== Arabidopsis thaliana At4g33940 (ARM repeat superfamily protein) [Q8L5Z0] ==

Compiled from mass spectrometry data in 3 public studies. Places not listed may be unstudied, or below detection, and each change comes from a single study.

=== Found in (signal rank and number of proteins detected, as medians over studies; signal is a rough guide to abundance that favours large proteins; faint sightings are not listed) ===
mature pollen: #840 of 3700 (1 study)
whole plant: #5800 of 10000 (1 study)

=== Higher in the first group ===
imbibed (48 h) vs after-ripened seeds, monosomal fraction [seeds of Arabidopsis thaliana accession Col-0]: 4.4× (n=3)
imbibed (48 h) vs freshly harvested seeds, polysomal fraction [seeds of Arabidopsis thaliana accession Col-0]: 8.3× (n=3)

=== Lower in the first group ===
Cvi-0 vs Col-0, imbibed seeds, monosomal fraction [seeds of Arabidopsis thaliana accession Cvi-0 vs seeds of Arabidopsis thaliana accession Col-0]: 7.5× (n=3)
Cvi-0 vs Col-0, imbibed seeds, polysomal fraction [seeds of Arabidopsis thaliana accession Cvi-0 vs seeds of Arabidopsis thaliana accession Col-0]: 5.2× (n=3)